**PS 44:4**

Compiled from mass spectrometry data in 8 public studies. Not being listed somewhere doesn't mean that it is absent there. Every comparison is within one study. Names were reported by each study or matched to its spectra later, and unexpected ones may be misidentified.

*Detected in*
sciatic nerve (Mus musculus)  2 studies
liver (Mus musculus)  2 studies
BT-549 cells (Homo sapiens)  1 study
epididymal adipose tissue (Mus musculus)  1 study
cerebral cortex (Mus musculus)  1 study
skeletal muscle (Mus musculus)  1 study
kidney (Mus musculus)  1 study
spinal cord (Mus musculus)  1 study

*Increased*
Cre-positive (Myrf loss) vs Cre-negative, 12 weeks after tamoxifen — spinal cord of Plp1-iCKO-Myrf mice — 4.5× (n=5)